CHLRE_05g234200v5 ((1 of 4) PF01424 - R3H domain (R3H)), Chlamydomonas reinhardtii

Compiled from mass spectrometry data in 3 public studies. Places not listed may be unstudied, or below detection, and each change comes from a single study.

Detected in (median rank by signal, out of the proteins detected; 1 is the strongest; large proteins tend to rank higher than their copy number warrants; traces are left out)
- cultured cells — #3600 of 9200 (2 studies, 3300 to 3900)

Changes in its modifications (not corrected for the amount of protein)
- S1060 phosphorylation (CHLRE_05g234200v5): Chlamydomonas reinhardtii cells grown photoautotrophically in TP medium (strains CC-124, CC-125 and CC-4375 IFT46::YFP) | high light for 24 h vs normal light | 1.7× higher (n=12)
- S701 phosphorylation (CHLRE_05g234200v5): Chlamydomonas reinhardtii cells grown photoautotrophically in TP medium (strains CC-124, CC-125 and CC-4375 IFT46::YFP) | high light for 24 h vs normal light | 27× higher (n=12)
- S918 phosphorylation (CHLRE_05g234200v5): Chlamydomonas reinhardtii cells grown photoautotrophically in TP medium (strains CC-124, CC-125 and CC-4375 IFT46::YFP) | high light for 24 h vs normal light | 3.8× higher (n=12)